FACT complex subunit SSRP1 (SSRP1) in Sus scrofa [A0A286ZSH4]

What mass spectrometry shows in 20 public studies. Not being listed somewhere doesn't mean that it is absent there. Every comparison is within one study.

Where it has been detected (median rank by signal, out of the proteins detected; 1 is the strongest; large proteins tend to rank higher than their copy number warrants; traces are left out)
pancreatic ductal organoids  #740 of 8300 (1 study)
peripheral blood mononuclear cells  #460 of 2800 (1 study)
granulosa cells  #560 of 3700 (2 studies, 450 to 660)
anterior pituitary cells  #780 of 6400 (1 study)
airway leukocytes  #740 of 2400 (1 study)
IPEC-J2 cells  #700 of 2000 (1 study)
proximal colon  #980 of 3500 (1 study)
IPEC-J2 cells (Sus scrofa with Salmonella enterica)  #820 of 2100 (1 study)
pancreas  #1700 of 6500 (2 studies, 1300 to 2100)
lung  #1500 of 4200 (2 studies, 1100 to 1800)
liver  #1800 of 5600 (1 study)
lung  #1300 of 2800 (2 studies, 240 to 2300)
endometrium  #1800 of 5100 (1 study)
breast  #1200 of 2200 (1 study)
pituitary gland  #2000 of 6400 (1 study)
ileum  #1500 of 3300 (1 study)
jejunum  #1600 of 3500 (1 study)
cecum  #1700 of 3500 (1 study)
lung lower lobe  #1700 of 3200 (1 study)
duodenum  #1800 of 3500 (1 study)
lung upper lobe  #1700 of 2900 (1 study)
stomach fundus  #1600 of 2400 (1 study)
caudate nucleus  #3000 of 5100 (1 study)

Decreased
6 months vs 0 months old, small-body Lijiang pigs — longissimus dorsi muscle of small-body Lijiang pigs — 1.9-fold (n=3)